Title: Exocyst complex component 8 (EXOC8), Bos taurus

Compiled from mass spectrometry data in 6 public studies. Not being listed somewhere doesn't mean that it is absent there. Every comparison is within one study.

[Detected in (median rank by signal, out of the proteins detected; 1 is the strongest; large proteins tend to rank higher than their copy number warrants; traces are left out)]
arcuate nucleus | rank 1600 of 4300 (1 study)
testis | rank 1700 of 4400 (1 study)
kidney | rank 2000 of 5200 (1 study)
myoblasts | rank 2400 of 4800 (1 study)
anterior pituitary | rank 2500 of 3800 (1 study)

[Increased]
small extracellular vesicles isolated by ultracentrifugation from foetal bovine serum | heat inactivation after EV depletion vs heat inactivation before EV depletion | 2.4x (n=3)